## TG 55:3

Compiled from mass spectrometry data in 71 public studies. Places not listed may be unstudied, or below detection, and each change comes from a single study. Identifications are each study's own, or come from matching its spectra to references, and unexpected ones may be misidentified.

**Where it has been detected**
* blood plasma (Homo sapiens); 13 studies
* blood serum (Homo sapiens); 6 studies
* liver (Mus musculus); 6 studies
* feces (Homo sapiens); 4 studies
* blood plasma (Rattus norvegicus); 4 studies
* subcutaneous adipose tissue (Homo sapiens); 3 studies
* sciatic nerve (Mus musculus); 3 studies
* blood plasma (Mus musculus); 3 studies
* visceral adipose tissue (Homo sapiens); 2 studies
* Huh-7 Lok cells (Homo sapiens); 2 studies
* liver (Homo sapiens); 2 studies
* heart (Mus musculus); 2 studies
* skeletal muscle (Mus musculus); 2 studies
* cecal contents (Mus musculus); 2 studies
* lung airways (Mus musculus); 2 studies
* liver (Rattus norvegicus); 2 studies
* feces (microbial community with Homo sapiens); 2 studies
* bulb (Allium sativum); 1 study
* follicular fluid (Bos taurus); 1 study
* head (Drosophila melanogaster); 1 study
* MDA-MB-468 cells (Homo sapiens); 1 study
* Huh7 cells (Homo sapiens); 1 study
* GSC 8-11 cells (Homo sapiens); 1 study
* pancreatic cyst fluid (Homo sapiens); 1 study
* K562 cells (Homo sapiens); 1 study
* prostate (Homo sapiens); 1 study
* stool (Homo sapiens); 1 study
* thyroid (Homo sapiens); 1 study
* Hep3B cells (Homo sapiens); 1 study
* distal small intestine (Mus musculus); 1 study
* dorsal root ganglion (Mus musculus); 1 study
* epididymal adipose tissue (Mus musculus); 1 study
* cecum (Mus musculus); 1 study
* cecum (Mus musculus with Bacteroides thetaiotaomicron); 1 study
* kidney (Mus musculus); 1 study
* inguinal adipose tissue (Mus musculus); 1 study
* perigonadal adipose tissue (Mus musculus); 1 study
* MC38 tumor (Mus musculus); 1 study
* visceral adipose tissue (Mus musculus); 1 study
* cerebral cortex (Mus musculus); 1 study
* feces (Mus musculus); 1 study
* portal vein plasma (Mus musculus); 1 study
* supraspinatus muscle (Rattus norvegicus); 1 study
* distal colon (Rattus norvegicus); 1 study
* colon (Rattus norvegicus); 1 study
* intestinal neoplasm (Rattus norvegicus); 1 study
* blood serum (Rattus norvegicus); 1 study
* gastrocnemius muscle (Rattus norvegicus); 1 study
* heart (Rattus norvegicus); 1 study
* kidney (Rattus norvegicus); 1 study
* lung (Rattus norvegicus); 1 study
* fruit (Solanum lycopersicum); 1 study

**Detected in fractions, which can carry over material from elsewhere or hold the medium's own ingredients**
* culture medium (Homo sapiens); 1 study

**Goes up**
* diet reversal to 10% fat vs continued high-fat diet, both with streptozotocin, at 24 weeks — blood plasma of male C57BL/6 mice — 2.8× (n=9)
* after meal vs before meal, high-fat diet — blood plasma of rats fed a high-fat diet — 2.1× (n=10)
* high-fat diet vs low-fat control diet, after meal — blood plasma of rats fed a high-fat diet vs blood plasma of rats fed a low-fat control diet — 1.9× (n=10)
* high-fat diet vs control diet, at 24 weeks — dorsal root ganglia of male C57BL/6 mice — 4.1× (n=10)
* vegan diet vs omnivore diet — stool of healthy adult volunteers — 4.9× (n=8)
* oleic acid (24 h) vs basal medium, in wild-type PNPLA3 cells — human Hep3B cells expressing wild-type PNPLA3 — 2.7× (n=12)
* oleic acid (24 h) vs basal medium, in PNPLA3(I148M) cells — human Hep3B cells expressing PNPLA3(I148M) — 2.8× (n=12)
* 1000 nM methotrexate (24 h) vs vehicle — human K562 cells — 3.7× (n=10)
* high-fat diet vs control diet after lactation, control diet from mother and during lactation — liver of adult male C57BL/6JRcc mice — 5.1× (n=3)
* 60 days after rotator cuff tear vs before tear — left supraspinatus muscle of rats — 3.7× (n=5)

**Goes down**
* high-fat diet vs control diet, at 16 weeks — blood plasma of male C57BL/6 mice — 4.4× (n=10)
* high-fat diet (placebo water) vs chow diet — cecal contents of C57BL/6J mice — 12× (n=3)
* diet reversal to 10% fat vs continued high-fat diet, at 24 weeks — dorsal root ganglia of male C57BL/6 mice — 2.6× (n=10)
* diet reversal to 10% fat vs continued high-fat diet, both with streptozotocin, at 24 weeks — dorsal root ganglia of male C57BL/6 mice — 3.1× (n=10)
* exclusive enteral nutrition diet vs omnivore diet — stool of healthy adult volunteers — 2.3× (n=10)
* macrophage Hif1a knockout vs wild type, maternal high-fat diet and control diet for offspring — liver of adult male C57BL/6 mice — 23× (n=5)
* house dust mite sensitization vs saline, filtered air — microdissected lung airways of adult male BALB/c mice — 1.6× (n=8)